## XP_013837221.1, twinfilin-2 in Sus scrofa

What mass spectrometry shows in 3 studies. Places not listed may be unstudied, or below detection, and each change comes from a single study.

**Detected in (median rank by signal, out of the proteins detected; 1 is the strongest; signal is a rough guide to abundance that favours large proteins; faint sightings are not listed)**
• skeletal muscle  rank 900 of 1800 (2 studies, 840 to 970)
• skeletal muscle (upper arm)  rank 940 of 1600 (1 study)
• skeletal muscle (thigh)  rank 1100 of 1700 (1 study)
• muscle satellite cells  rank 1700 of 2700 (1 study)